# rluB – Ribosomal large subunit pseudouridine synthase B, Escherichia coli

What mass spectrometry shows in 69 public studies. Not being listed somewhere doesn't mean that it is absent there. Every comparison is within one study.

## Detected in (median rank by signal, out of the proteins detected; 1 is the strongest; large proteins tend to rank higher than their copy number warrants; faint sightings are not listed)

- cultured cells (Escherichia coli with Escherichia virus T7) — #370 of 2700 (1 study)
- cultured cells (Escherichia coli with Escherichia phage hildybeyeler) — #530 of 2400 (1 study)
- cultured cells (Escherichia coli with Eggerthella lenta) — #450 of 1300 (1 study)
- biofilm — #600 of 2100 (2 studies, 470 to 730)
- cultured cells — #640 of 1800 (55 studies, middle half 460 to 810)
- adhered cells — #640 of 1000 (1 study)
- cultured cells (Escherichia coli with Piromyces finnis) — #840 of 1600 (1 study)
- biofilm (Proteus mirabilis with Escherichia coli) — #2600 of 5300 (1 study)
- biofilm (Proteus mirabilis with Escherichia coli with Enterococcus faecalis) — #3000 of 5700 (1 study)

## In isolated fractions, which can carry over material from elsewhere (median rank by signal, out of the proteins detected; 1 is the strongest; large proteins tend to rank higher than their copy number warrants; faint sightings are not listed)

- cultured cells, 40S particles — #31 of 1000 (1 study)
- cultured cells, OOPS interphase — #110 of 1100 (1 study)
- cultured cells, membrane vesicles, gradient fraction 2 — #99 of 760 (1 study)
- cultured cells, 50S ribosomal particles — #120 of 860 (1 study)
- cultured cells, ribosomes — #130 of 660 (1 study)
- cultured cells, insoluble fraction — #230 of 1100 (1 study)
- cultured cells, membrane vesicles, gradient fraction 11 — #330 of 1900 (1 study)
- cultured cells, membrane vesicles, gradient fraction 10 — #260 of 1100 (1 study)
- cultured cells, membrane vesicles — #330 of 1500 (1 study)
- cultured cells, soluble fraction — #470 of 2100 (1 study)
- cultured cells, membrane vesicles, gradient fraction 8 — #470 of 2000 (1 study)
- cultured cells, membrane vesicles, gradient fraction 3 — #440 of 1600 (1 study)
- cultured cells, soluble high molecular weight fraction — #470 of 1800 (1 study)
- cultured cells, membranes — #580 of 2000 (1 study)

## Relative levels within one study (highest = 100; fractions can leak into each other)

- fractions of cultured cells: membrane vesicles, gradient fraction 2 100, membrane vesicles, gradient fraction 11 48, membrane vesicles 40, membrane vesicles, gradient fraction 10 39, down to membrane vesicles, gradient fraction 5 19

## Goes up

- 45 min outgrowth vs stationary phase (0 min), in Escherichia coli K-12 cells growing in LB: 4-fold (n=2)
- 90 min outgrowth vs stationary phase (0 min), in Escherichia coli K-12 cells growing in LB: 7.2-fold (n=2)
- 40S particles vs 50S particles, both in rneΔMTS strain, in 40S particles from sucrose gradients of Escherichia coli K-12 cells vs 50S ribosomal particles from sucrose gradients of Escherichia coli K-12 cells: 4.3-fold (n=4)
- nitroxoline-resistant mutant M7 vs wild type, in Escherichia coli ATCC 25922 grown to early stationary phase in Mueller-Hinton broth: 1.9-fold (n=4)
- nitroxoline-resistant mutant M10 vs wild type, in Escherichia coli ATCC 25922 grown to early stationary phase in Mueller-Hinton broth: 2.7-fold (n=4)
- mnmA deletion vs wild type, in Escherichia coli BW25113 cells grown anaerobically in LB with nitrate: 1.6-fold (n=3)
- corramycin (0.125x MIC) vs DMSO, in Escherichia coli ATCC 25922 cells grown in LB to early stationary phase: 2.5-fold (n=4)
- glucose plus casamino acids vs glucose only, strain LY177, in Escherichia coli cells grown in M9 minimal medium: 2.1-fold (n=3)
- lyophilized vs flash-frozen cell pellets before bead-beating, in cultured Escherichia coli K-12 MG1655 cells grown in LB broth: 5.1-fold (n=5)
- EPEC-1 TirAA infection (2 h) vs uninfected, in human SNU-C5 colorectal cancer cells: 29-fold (n=2)

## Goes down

- nanopillar surface NW-850-5 vs smooth titanium control surface, in Escherichia coli K12 cells recovered from titanium discs after 24 h: 2-fold (n=3)
- fur deletion vs wild type, anaerobic growth, in Escherichia coli K-12 MG1655 cells grown in MOPS glucose minimal medium: 1.7-fold (n=3)
- 20S particles vs 30S particles, both in rneΔMTS strain, in 20S particles from sucrose gradients of Escherichia coli K-12 cells vs 30S ribosomal particles from sucrose gradients of Escherichia coli K-12 cells: 12-fold (n=3)
- exponential phase vs lag phase, in OOPS interphase (protein-RNA adducts) from UV-cross-linked Escherichia coli K-12 DH5α cells grown in M9LB medium: 1.5-fold (n=3)
- RNase digestion vs no RNase, in OOPS interphase (protein-RNA adducts) from UV-cross-linked Escherichia coli cells: 3.1-fold (n=4)
- evolved K4Me1 vs K4e parental strain, during mevalonate production, in engineered formatotrophic Escherichia coli K4 strains carrying the mevalonate pathway plasmid: 1.9-fold (n=4)
- stationary phase (22 h) vs exponential phase (3 h), in Escherichia coli BLR(DE3) cells grown in Luria Bertani broth: 1.9-fold (n=5)

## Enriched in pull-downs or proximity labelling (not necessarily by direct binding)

- Resc4 pull-down vs column without bait, in soluble lysate of Escherichia coli on Ni-NTA columns: 3.5-fold (n=2)